**Biosynthetic arginine decarboxylase (speA), Escherichia coli [P21170]**

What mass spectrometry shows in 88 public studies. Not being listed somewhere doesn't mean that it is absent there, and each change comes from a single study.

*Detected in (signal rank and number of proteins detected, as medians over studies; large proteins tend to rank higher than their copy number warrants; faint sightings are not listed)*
- cultured cells (Escherichia coli with Eggerthella lenta)	rank 100 of 1300 (1 study)
- cultured cells (Escherichia coli with Escherichia virus T7)	rank 210 of 2700 (1 study)
- bdelloplasts (Escherichia coli with Bdellovibrio bacteriovorus)	rank 110 of 670 (1 study)
- cultured cells (Escherichia coli with Escherichia phage hildybeyeler)	rank 400 of 2400 (1 study)
- biofilm	rank 380 of 2100 (2 studies, 370 to 390)
- adhered cells	rank 270 of 1000 (1 study)
- cultured cells	rank 350 of 1600 (72 studies, middle half 260 to 400)
- SNU-C5 cells (Homo sapiens with Escherichia coli)	rank 5000 of 9100 (1 study)

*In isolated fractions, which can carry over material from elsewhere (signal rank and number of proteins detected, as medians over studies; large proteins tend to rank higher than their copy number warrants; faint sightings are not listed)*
- cultured cells, membrane vesicles, gradient fraction 8	rank 94 of 2000 (1 study)
- cultured cells, membrane vesicles	rank 83 of 1500 (1 study)
- cultured cells, membrane vesicles, gradient fraction 10	rank 110 of 1100 (1 study)
- cultured cells, membrane vesicles, gradient fraction 7	rank 160 of 2000 (1 study)
- cultured cells, membrane vesicles, gradient fraction 11	rank 170 of 1900 (1 study)
- cultured cells, membranes	rank 220 of 2000 (1 study)
- cultured cells, soluble high molecular weight fraction	rank 220 of 1800 (1 study)
- culture medium (Escherichia phage lambda with Escherichia coli)	rank 200 of 1500 (1 study)
- cultured cells, membrane vesicles, gradient fraction 6	rank 240 of 2000 (1 study)
- cultured cells, soluble fraction	rank 270 of 2100 (1 study)
- cultured cells, insoluble fraction	rank 240 of 1500 (2 studies, 60 to 420)
- cultured cells, OOPS interphase	rank 210 of 1100 (1 study)
- cultured cells, 20S particles	rank 240 of 1100 (1 study)
- cultured cells, membrane vesicles, gradient fraction 5	rank 330 of 2000 (1 study)
- cultured cells, protein aggregates	rank 400 of 2400 (1 study)
- cultured cells, membrane vesicles, gradient fraction 4	rank 370 of 2000 (1 study)
- cultured cells, membrane vesicles, gradient fraction 3	rank 370 of 1600 (1 study)
- cultured cells, 30S ribosomal particles	rank 290 of 1000 (1 study)

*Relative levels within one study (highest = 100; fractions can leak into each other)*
- fractions of cultured cells: membrane vesicles, gradient fraction 8 100, membrane vesicles 96, membrane vesicles, gradient fraction 10 73, membrane vesicles, gradient fraction 7 70, down to membrane vesicles, gradient fraction 3 35
- fractions of cultured cells: Tris-soluble fraction 100, Tris/SDS-soluble fraction 35

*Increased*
- periplasmic hGH production (DsbA signal peptide) vs empty vector — Escherichia coli W3110 Δrha cells carrying a rhamnose-inducible expression vector, grown in LB — 2.1-fold (n=3)
- periplasmic hGH production (Hbp signal peptide) vs empty vector — Escherichia coli W3110 Δrha cells carrying a rhamnose-inducible expression vector, grown in LB — 2.3-fold (n=3)
- periplasmic hGH production (OmpA signal peptide) vs empty vector — Escherichia coli W3110 Δrha cells carrying a rhamnose-inducible expression vector, grown in LB — 2.1-fold (n=3)
- 90 min outgrowth vs stationary phase (0 min) — Escherichia coli K-12 cells growing in LB — 4.7-fold (n=2)
- miaA deletion vs wild type — extraintestinal pathogenic Escherichia coli strain UTI89 grown in LB to mid-log phase — 1.5-fold (n=3)
- RNase digestion vs no RNase — OOPS interphase (protein-RNA adducts) from UV-cross-linked Escherichia coli cells — 2-fold (n=4)
- glucose plus casamino acids vs glucose only, strain LY177 — Escherichia coli cells grown in M9 minimal medium — 1.6-fold (n=3)
- EPEC-0 infection (2 h) vs uninfected — human SNU-C5 colorectal cancer cells — 8.3-fold (n=2)
- EPEC-1 infection (2 h) vs uninfected — human SNU-C5 colorectal cancer cells — 42-fold (n=2)
- EPEC-2 infection (2 h) vs uninfected — human SNU-C5 colorectal cancer cells — 34-fold (n=2)
- EPEC-1 TirAA infection (2 h) vs uninfected — human SNU-C5 colorectal cancer cells — 49-fold (n=2)

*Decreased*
- L31 deletion vs wild type — Escherichia coli K-12 MG1655 cells — 1.9-fold (n=3)
- norvaline added vs no addition, editing-deficient IleRS — Escherichia coli K-12 cells — 1.5-fold (n=4)
- early stationary phase vs exponential phase — Escherichia coli K-12 DH5α cells grown in M9LB medium — 1.3-fold (n=3)
- early stationary phase vs exponential phase — OOPS interphase (protein-RNA adducts) from UV-cross-linked Escherichia coli K-12 DH5α cells grown in M9LB medium — 1.3-fold (n=3)
- sdsR deletion vs wild type — Escherichia coli K-12 MG1655 cells grown in Gutnick minimal medium and nitrogen-starved for 24 h — 1.5-fold (n=3)
- Resc4 expression vs natural metC expression — soluble fraction of E. coli delta metC cells grown in minimal medium to stationary phase — 1.7-fold (n=3)

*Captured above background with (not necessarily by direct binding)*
- PL5 probe enrichment vs DMSO — probe-labelled proteins enriched from live Escherichia coli K12 ΔpdxJ cells — 7.2-fold (n=3)
- PL8 probe enrichment vs DMSO — probe-labelled proteins enriched from live Escherichia coli K12 ΔpdxJ cells — 9.8-fold (n=3)
- phosphohistidine analog probe pull-down vs methyl control probe pull-down — photoaffinity probe streptavidin pull-downs from Escherichia coli K-12 lysate — 2.3-fold (n=3)
- Resc4 pull-down vs column without bait — soluble lysate of Escherichia coli on Ni-NTA columns — 3.3-fold (n=2)

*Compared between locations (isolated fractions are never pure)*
- Tris/Triton X-100-soluble fraction vs Tris-soluble fraction — Escherichia coli K-12 MG1655 cells grown in LB to early stationary phase — quantified only in Tris-soluble (n=3)
- Tris/SDS-soluble fraction vs Tris-soluble fraction — Escherichia coli K-12 MG1655 cells grown in LB to early stationary phase — 2.7-fold lower (n=3)